pyrD, Dihydroorotate dehydrogenase (quinone), Vibrio cholerae

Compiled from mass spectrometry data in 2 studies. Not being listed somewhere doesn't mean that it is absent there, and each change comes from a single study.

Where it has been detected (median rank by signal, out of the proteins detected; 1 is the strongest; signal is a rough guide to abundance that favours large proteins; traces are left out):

* cultured cells  no. 430 of 2200 (1 study)

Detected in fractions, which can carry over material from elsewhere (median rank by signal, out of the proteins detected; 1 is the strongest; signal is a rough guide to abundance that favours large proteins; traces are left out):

* cultured cells, membranes  no. 240 of 1700 (1 study)

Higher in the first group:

* luxO and hapR double knockout vs luxO knockout — Vibrio cholerae cells — 1.8-fold (n=4)

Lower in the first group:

* rpoN knockout vs wild type — Vibrio cholerae cells — 1.8-fold (n=4)
* luxO knockout vs wild type — Vibrio cholerae cells — 1.8-fold (n=4)
* hapR complemented vs parent strain — Vibrio cholerae N16961 cells — 1.3-fold (n=4)